Zea mays USP family protein (LOC100282352)

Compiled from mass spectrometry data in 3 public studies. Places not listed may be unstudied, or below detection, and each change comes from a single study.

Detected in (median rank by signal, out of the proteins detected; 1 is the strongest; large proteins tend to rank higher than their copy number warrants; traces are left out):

embryo [rank 690 of 1400 (1 study)]
root [rank 1400 of 5200 (1 study)]
leaf [rank 720 of 1200 (1 study)]

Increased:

mature embryo vs immature embryo [mature zygotic embryos of maize Tuxpeño VS-535 vs immature zygotic embryos of maize Tuxpeño VS-535]: 2.6× (n=3)